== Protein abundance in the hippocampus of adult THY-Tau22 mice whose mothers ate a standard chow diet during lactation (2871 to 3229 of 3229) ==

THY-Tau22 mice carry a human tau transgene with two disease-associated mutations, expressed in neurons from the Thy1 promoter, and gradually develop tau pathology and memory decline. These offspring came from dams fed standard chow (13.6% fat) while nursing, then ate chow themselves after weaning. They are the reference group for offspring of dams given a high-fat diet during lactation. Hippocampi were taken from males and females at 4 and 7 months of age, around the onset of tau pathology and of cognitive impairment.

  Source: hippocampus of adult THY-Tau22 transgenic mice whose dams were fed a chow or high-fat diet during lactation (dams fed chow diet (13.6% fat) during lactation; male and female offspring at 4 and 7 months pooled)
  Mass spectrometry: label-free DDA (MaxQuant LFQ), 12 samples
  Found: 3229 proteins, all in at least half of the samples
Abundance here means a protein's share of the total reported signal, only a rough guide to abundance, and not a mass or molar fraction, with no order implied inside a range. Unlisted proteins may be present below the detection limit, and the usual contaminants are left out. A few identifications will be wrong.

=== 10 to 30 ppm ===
gene	name
5031439G07Rik	Uncharacterized protein KIAA0930 homolog
5730455P16Rik	Protein Njmu-R1
Abcb9	ABC-type oligopeptide transporter ABCB9
Abl2	Tyrosine-protein kinase ABL2
Acbd3	Golgi resident protein GCP60
Acsl5	Long-chain-fatty-acid--CoA ligase 5
Adck1	AarF domain-containing protein kinase 1
Adcy5/Adcy6	Adenylate cyclase type 5
Adgrb2	Adhesion G protein-coupled receptor B2
Agpat5	1-acyl-sn-glycerol-3-phosphate acyltransferase epsilon
Akt2	RAC-beta serine/threonine-protein kinase
Aktip	AKT-interacting protein
Ampd3	AMP deaminase 3
Ankrd29	Ankyrin repeat domain 29
Anln	Anillin
Ap3s2	AP-3 complex subunit sigma-2
Arhgap26	Rho GTPase-activating protein 26
Arhgap5	Rho GTPase-activating protein 5
Arhgef12	Rho guanine nucleotide exchange factor 12
Arih1	E3 ubiquitin-protein ligase ARIH1
Arl2	ADP-ribosylation factor-like protein 2
Arpc1b	Actin-related protein 2/3 complex subunit 1B
Arvcf	Splicing regulator ARVCF
As3mt	Arsenite methyltransferase
Atl3	Atlastin-3
Atp13a1	Endoplasmic reticulum transmembrane helix translocase
Atrn	Attractin
Bcam	Basal cell adhesion molecule
Bcl7a	B-cell CLL/lymphoma 7 protein family member A
Birc6	Dual E2 ubiquitin-conjugating enzyme/E3 ubiquitin-protein ligase BIRC6
Bola1	BolA-like protein 1
Brinp2	BMP/retinoic acid-inducible neural-specific protein 2
C3	Complement C3
Cad	Multifunctional protein CAD
Camk2n1/Camk2n2	Calcium/calmodulin-dependent protein kinase II inhibitor 1
Castor2	Cytosolic arginine sensor for mTORC1 subunit 2
Cbarp	Voltage-dependent calcium channel beta subunit-associated regulatory protein
Cbl	E3 ubiquitin-protein ligase CBL
Cc2d1a	Coiled-coil and C2 domain-containing protein 1A
Ccar1	Cell division cycle and apoptosis regulator protein 1
Cdc5l	Cell division cycle 5-like protein
Cdh10	Cadherin-10
Cdk16	Cyclin-dependent kinase 16
Cdk17	Cyclin-dependent kinase 17
Cfap418	Cilia- and flagella-associated protein 418
Chd4	Chromodomain-helicase-DNA-binding protein 4
Chkb	Choline/ethanolamine kinase
Chmp7	Charged multivesicular body protein 7
Clic6	Chloride intracellular channel protein 6
Clptm1l	Lipid scramblase CLPTM1L
Cluh	Clustered mitochondria protein homolog
Cnot9	CCR4-NOT transcription complex subunit 9
Commd3	COMM domain-containing protein 3
Commd5	COMM domain-containing protein 5
Cops7b	COP9 signalosome complex subunit 7b
Coro2a	Coronin-2A
Cp	Ceruloplasmin
Cpsf7	Cleavage and polyadenylation specificity factor subunit 7
Crot	Peroxisomal carnitine O-octanoyltransferase
Ctnnbl1	Beta-catenin-like protein 1
Dcaf8	DDB1- and CUL4-associated factor 8
Ddhd1	Phospholipase DDHD1
Ddx19a	ATP-dependent RNA helicase DDX19A
Dhodh	Dihydroorotate dehydrogenase (quinone), mitochondrial
Dhx30	ATP-dependent RNA helicase DHX30
Dhx36	ATP-dependent DNA/RNA helicase DHX36
Diaph2	Protein diaphanous homolog 2
Dip2a	Disco-interacting protein 2 homolog A
Dkc1	H/ACA ribonucleoprotein complex subunit DKC1
Dmd	Dystrophin
Dnajb1	DnaJ homolog subfamily B member 1
Dnajc13	DnaJ heat shock protein family (Hsp40) member C13
Drg1	Developmentally-regulated GTP-binding protein 1
Efnb3	Ephrin-B3
Elp3	Elongator complex protein 3
Emc3	ER membrane protein complex subunit 3
Endog	Endonuclease G, mitochondrial
Enpp2	Autotaxin
Epha7	Ephrin type-A receptor 7
Eps15	Epidermal growth factor receptor substrate 15
Esyt1	Extended synaptotagmin-1
Esyt2	Extended synaptotagmin-2
Evi5l	Ecotropic viral integration site 5 like
Exoc6	Exocyst complex component 6
Faim2	Protein lifeguard 2
Fam114a2	Protein FAM114A2
Fam234b	Protein FAM234B
Fam91a1	Protein FAM91A1
Fbll1	RNA 2'-O-methyltransferase FBLL1
Fdxr	NADPH:adrenodoxin oxidoreductase, mitochondrial
Fkbp15	FK506-binding protein 15
Fkbp5	Peptidyl-prolyl cis-trans isomerase FKBP5
Flii	Protein flightless-1 homolog
Fmn2	Formin-2
Fmnl1	Formin-like protein 1
Fmnl2	Formin-like protein 2
Fnta	Protein farnesyltransferase/geranylgeranyltransferase type-1 subunit alpha
Folh1	Glutamate carboxypeptidase 2
Fubp3	Far upstream element (FUSE) binding protein 3
Fundc2	FUN14 domain-containing protein 2
Fuom	Fucose mutarotase
Gc	Vitamin D-binding protein
Gcat	2-amino-3-ketobutyrate coenzyme A ligase, mitochondrial
Gdpgp1	GDP-D-glucose phosphorylase 1
Gfer	FAD-linked sulfhydryl oxidase ALR
Gfod1	Glucose-fructose oxidoreductase domain-containing protein 1
Glb1	Beta-galactosidase
Glrx2	Glutaredoxin-2, mitochondrial
Gmds	GDP-mannose 4,6 dehydratase
Gnb4	Guanine nucleotide-binding protein subunit beta-4
Gpt2	Alanine aminotransferase 2
Grk3	G protein-coupled receptor kinase 3
Hace1	E3 ubiquitin-protein ligase HACE1
Hax1	HCLS1-associated protein X-1
Hectd3	E3 ubiquitin-protein ligase HECTD3
Herc4	Probable E3 ubiquitin-protein ligase HERC4
Hexa	Beta-hexosaminidase subunit alpha
Hsd11b1	11-beta-hydroxysteroid dehydrogenase 1
Hspbp1	Hsp70-binding protein 1
Ift22	Intraflagellar transport protein 22 homolog
Iglon5	IgLON family member 5
Ilkap	Integrin-linked kinase-associated serine/threonine phosphatase 2C
Itsn2	Intersectin-2
Jup	Junction plakoglobin
Kidins220	Kinase D-interacting substrate of 220 kDa
Kif5a	Kinesin heavy chain isoform 5A
Krt8	Keratin, type II cytoskeletal 8
Lactb2	Endoribonuclease LACTB2
Lgi2	Leucine-rich repeat LGI family member 2
Lims1/Lims2	LIM and senescent cell antigen-like-containing domain protein 1
Lin7b	Protein lin-7 homolog B
Lpgat1	Acyl-CoA:lysophosphatidylglycerol acyltransferase 1
Lrsam1	E3 ubiquitin-protein ligase LRSAM1
Luzp1	Leucine zipper protein 1
Map9	Microtubule-associated protein 9
Marcksl1	MARCKS-related protein
Mcrip1	Mapk-regulated corepressor-interacting protein 1
Mical3	[F-actin]-monooxygenase MICAL3
Mipep	Mitochondrial intermediate peptidase
Mogs	Mannosyl-oligosaccharide glucosidase
Mrpl10	Large ribosomal subunit protein uL10m
Mrpl47	Large ribosomal subunit protein uL29m
Mrps11	Small ribosomal subunit protein uS11m
Mrps2	Small ribosomal subunit protein uS2m
Mrps35	Small ribosomal subunit protein mS35
Mrps7	Small ribosomal subunit protein uS7m
Mrps9	Small ribosomal subunit protein uS9m
Mta1	Metastasis-associated protein MTA1
Mtatp6	ATP synthase F(0) complex subunit a
Mtmr12	Myotubularin-related protein 12
Mtss2	Protein MTSS 2
Mvb12b	Multivesicular body subunit 12B
Nat14	Probable N-acetyltransferase 14
Ncbp1	Nuclear cap-binding protein subunit 1
Ndel1	Nuclear distribution protein nudE-like 1
Ndufaf1	Complex I intermediate-associated protein 30, mitochondrial
Nenf	Neudesin
Ngly1	Peptide-N(4)-(N-acetyl-beta-glucosaminyl)asparagine amidase
Nrdc	Nardilysin
Nt5c3a	Cytosolic 5'-nucleotidase 3A
Nt5m	5'(3')-deoxyribonucleotidase, mitochondrial
Ntng1	Netrin-G1
Nudcd1	NudC domain-containing protein 1
Nudt16	U8 snoRNA-decapping enzyme
Nudt16l1	Tudor-interacting repair regulator protein
Nudt5	ADP-sugar pyrophosphatase
Numa1	Nuclear mitotic apparatus protein 1
Nup155	Nuclear pore complex protein Nup155
Ogfr	Opioid growth factor receptor
Otud7a	OTU domain-containing protein 7A
Palmd	Palmdelphin
Parp1	Poly [ADP-ribose] polymerase
Pde4b	Phosphodiesterase
Pex19	Peroxisomal biogenesis factor 19
Pgam5	Serine/threonine-protein phosphatase PGAM5, mitochondrial
Phf5a	PHD finger-like domain-containing protein 5A
Pi4k2a	Phosphatidylinositol 4-kinase type 2-alpha
Pls1	Plastin-1
Plxna2	Plexin-A2
Plxnc1	Plexin-C1
Pnpt1	Polyribonucleotide nucleotidyltransferase 1, mitochondrial
Pon2	Serum paraoxonase/arylesterase 2
Ppp1r14a	Protein phosphatase 1 regulatory subunit 14A
Ppp4c	Serine/threonine-protein phosphatase 4 catalytic subunit
Ppp6r1	Serine/threonine-protein phosphatase 6 regulatory subunit 1
Prex1	Phosphatidylinositol 3,4,5-trisphosphate-dependent Rac exchanger 1 protein
Prkcd	Protein kinase C delta type
Prrc2a	Protein PRRC2A
Psme3	Proteasome activator complex subunit 3
Psmg1	Proteasome assembly chaperone 1
Ptcd3	Small ribosomal subunit protein mS39
Ptdss1	Phosphatidylserine synthase 1
QNG1	Queuosine 5'-phosphate N-glycosylase/hydrolase
Qrsl1	Glutamyl-tRNA(Gln) amidotransferase subunit A, mitochondrial
Rab15	Ras-related protein Rab-15
Rab2b	Ras-related protein Rab-2B
Rab3ip	Rab-3A-interacting protein
Ralb	Ras-related protein Ral-B
Ranbp6	Ran-binding protein 6
Raph1	Ras association (RalGDS/AF-6) and pleckstrin homology domains 1
Rasa3	Ras GTPase-activating protein 3
Rasgrp1	RAS guanyl-releasing protein 1
Rdh11	Retinol dehydrogenase 11
Rfk	Riboflavin kinase
Rilpl1	RILP-like protein 1
Rmdn1	Regulator of microtubule dynamics protein 1
Rp2	Protein XRP2
Rpl22l1	Ribosomal protein eL22-like 1
Rps6ka5	Ribosomal protein S6 kinase alpha-5
Rundc3a	RUN domain-containing protein 3A
Sacs	Sacsin
Sar1b	Small COPII coat GTPase SAR1B
Sdf2	Stromal cell-derived factor 2
Sephs2	Selenide, water dikinase 2
Serpinb9b	R86
Serpinh1	Serpin H1
Sf3a2	Splicing factor 3A subunit 2
Shmt2	Serine hydroxymethyltransferase, mitochondrial
Skic8	Superkiller complex protein 8
Slc12a6	Solute carrier family 12 member 6
Slc12a9	Solute carrier family 12 member 9
Slc7a10	Asc-type amino acid transporter 1
Slc7a11	Cystine/glutamate transporter
Slitrk5	SLIT and NTRK-like protein 5
Slmap	Sarcolemmal membrane-associated protein
Smarca5	SWI/SNF-related matrix-associated actin-dependent regulator of chromatin subfamily A member 5
Smcr8	Guanine nucleotide exchange protein SMCR8
Sos1	Son of sevenless homolog 1
Spire1	Protein spire homolog 1
Sqor	Sulfide:quinone oxidoreductase, mitochondrial
Sqstm1	Sequestosome-1
Srp68	Signal recognition particle subunit SRP68
Srrm1	Serine/arginine repetitive matrix protein 1
Stambp	STAM-binding protein
Stat3	Signal transducer and activator of transcription 3
Supt5h	Transcription elongation factor SPT5
Supv3l1	ATP-dependent RNA helicase SUPV3L1, mitochondrial
Syt17	Synaptotagmin-17
Tacc1	Transforming acidic coiled-coil-containing protein 1
Taok2	Serine/threonine-protein kinase TAO2
Tars2	Threonine--tRNA ligase, mitochondrial
Tbc1d13	TBC1 domain family member 13
Tbcc	Tubulin-specific chaperone C
Tbcel	Tubulin-specific chaperone cofactor E-like protein
Tbrg4	FAST kinase domain-containing protein 4
Tcp11l1	T-complex protein 11-like protein 1
Tdrkh	Tudor and KH domain-containing protein
Tesc	Calcineurin B homologous protein 3
Tmem126a	Transmembrane protein 126A
Tnc	Tenascin
Tpmt	Thiopurine S-methyltransferase
Traf3	TNF receptor-associated factor 3
Trappc13	Trafficking protein particle complex subunit 13
Ttc1	Tetratricopeptide repeat protein 1
Ttc19	Tetratricopeptide repeat protein 19, mitochondrial
Ttc38	Tetratricopeptide repeat protein 38
Ttc39c	Tetratricopeptide repeat protein 39C
Tubg1/Tubg2	Tubulin gamma-1 chain
Tusc2	Tumor suppressor candidate 2
Txndc9	Thioredoxin domain-containing protein 9
U2surp	U2 snRNP-associated SURP motif-containing protein
Ube2q1	Ubiquitin-conjugating enzyme E2 Q1
Ube4b	Ubiquitin conjugation factor E4 B
Ublcp1	Ubiquitin-like domain-containing CTD phosphatase 1
Umps	Uridine 5'-monophosphate synthase
Upf2	Regulator of nonsense transcripts 2
Uros	Uroporphyrinogen-III synthase
Usp10	Ubiquitin carboxyl-terminal hydrolase 10
Usp24	Ubiquitin carboxyl-terminal hydrolase 24
Usp32	Ubiquitin carboxyl-terminal hydrolase 32
Usp47	Ubiquitin carboxyl-terminal hydrolase 47
Usp8	Ubiquitin carboxyl-terminal hydrolase 8
Vps13d	Vacuolar protein sorting 13D
Vps26c	Vacuolar protein sorting-associated protein 26C
Vps35l	VPS35 endosomal protein-sorting factor-like
Vps36	Vacuolar protein-sorting-associated protein 36
Washc4	WASH complex subunit 4
Xpo5	Exportin-5
Xrn2	5'-3' exoribonuclease 2
Zfand2b	AN1-type zinc finger protein 2B
Znf326	DBIRD complex subunit ZNF326
Znf428	Zinc finger protein 428

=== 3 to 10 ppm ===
gene	name
Ache	Acetylcholinesterase
Acp2	Lysosomal acid phosphatase
Adcy3	Adenylate cyclase type 3
Agtpbp1	Cytosolic carboxypeptidase 1
Anpep	Aminopeptidase N
Apip	Methylthioribulose-1-phosphate dehydratase
Arhgef10l	Rho guanine nucleotide exchange factor 10-like protein
C2cd5	C2 domain-containing protein 5
Ccdc88a	Girdin
Cdc16	Cell division cycle protein 16 homolog
Clcn6	H(+)/Cl(-) exchange transporter 6
Col6a3	Collagen, type VI, alpha 3
Ddx23	Probable ATP-dependent RNA helicase DDX23
Dkk3	Dickkopf-related protein 3
Dnajc16	DnaJ homolog subfamily C member 16
Dock1	Dedicator of cytokinesis protein 1
Dpp7	Dipeptidyl peptidase 2
Eefsec	Selenocysteine-specific elongation factor
Enpp5	Ectonucleotide pyrophosphatase/phosphodiesterase family member 5
Epha6	Ephrin type-A receptor 6
F8a1	40-kDa huntingtin-associated protein
Faim	Fas apoptotic inhibitory molecule 1
Frmd4a	FERM domain-containing protein 4A
Fsd1l	FSD1-like protein
Gpcpd1	Glycerophosphocholine phosphodiesterase GPCPD1
Gramd1b	Protein Aster-B
Grik2	Glutamate receptor ionotropic, kainate 2
Grip1	Glutamate receptor-interacting protein 1
Gstm2	Glutathione S-transferase Mu 2
Hspa13	Heat shock 70 kDa protein 13
Ipo11	Importin-11
Iqcb1	IQ calmodulin-binding motif-containing protein 1
Itch	E3 ubiquitin-protein ligase Itchy
Kcnn2	Small conductance calcium-activated potassium channel protein 2
Ldah	Lipid droplet-associated hydrolase
Luc7l	Putative RNA-binding protein Luc7-like 1
Mars2	Methionine--tRNA ligase, mitochondrial
Mia3	Transport and Golgi organization protein 1 homolog
Mms19	MMS19 nucleotide excision repair protein homolog
Mrpl21	Large ribosomal subunit protein bL21m
Mrps31	Small ribosomal subunit protein mS31
Mybbp1a	Myb-binding protein 1A
Mycbp2	E3 ubiquitin-protein ligase MYCBP2
Nars2	Asparaginyl-tRNA synthetase
Nbas	Neuroblastoma amplified sequence
Nlrx1	NLR family member X1
Nqo2	Ribosyldihydronicotinamide dehydrogenase [quinone]
Nucb2	Nucleobindin-2
Osbp2	Oxysterol-binding protein 2
Pak5	Serine/threonine-protein kinase PAK 5
Pbdc1	Protein PBDC1
Pik3c3	Phosphatidylinositol 3-kinase catalytic subunit type 3
Pisd	Phosphatidylserine decarboxylase proenzyme, mitochondrial
Plekhg5	Pleckstrin homology domain-containing family G member 5
Rars2	Probable arginine--tRNA ligase, mitochondrial
Rmnd1	Required for meiotic nuclear division protein 1 homolog
Scfd2	Sec1 family domain-containing protein 2
Serpine2	Glia-derived nexin
Sh3kbp1	SH3 domain-containing kinase-binding protein 1
Slc23a2	Solute carrier family 23 member 2
Snx16	Sorting nexin-16
Sorcs3	VPS10 domain-containing receptor SorCS3
Sphkap	A-kinase anchor protein SPHKAP
Spock2	Testican-2
Tbc1d22a	TBC1 domain family member 22A
Tmem9	Proton-transporting V-type ATPase complex assembly regulator TMEM9
Trip12	E3 ubiquitin-protein ligase TRIP12
Tsc1	Hamartin
Tsc2	Tuberin
Ttc9b	Tetratricopeptide repeat protein 9B
Ugt8	2-hydroxyacylsphingosine 1-beta-galactosyltransferase
Usp19	Ubiquitin carboxyl-terminal hydrolase 19
Usp31	Ubiquitin carboxyl-terminal hydrolase
Vps41	Vacuolar protein sorting-associated protein 41 homolog
Vwa1	von Willebrand factor A domain-containing protein 1
Wbp11	WW domain-binding protein 11
Wdr11	WD repeat-containing protein 11